PF3D7_1363600 (Uncharacterized protein), Plasmodium falciparum

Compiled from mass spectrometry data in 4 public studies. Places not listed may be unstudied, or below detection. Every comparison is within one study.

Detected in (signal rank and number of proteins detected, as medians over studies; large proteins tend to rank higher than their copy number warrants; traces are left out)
- cultured cells	#2300 of 3800 (2 studies, 2200 to 2500)
- gametocytes	#2600 of 4300 (1 study)
- asexual blood stage (Plasmodium falciparum with Homo sapiens)	#3200 of 5900 (1 study)

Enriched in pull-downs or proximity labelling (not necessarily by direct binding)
- PfSAMS-GFP-BirA pull-down vs wild-type NF54 control pull-down, in streptavidin pull-downs from schizont-stage Plasmodium falciparum NF54 parasites cultured in human erythrocytes: quantified only in PfSAMS BioID (n=3)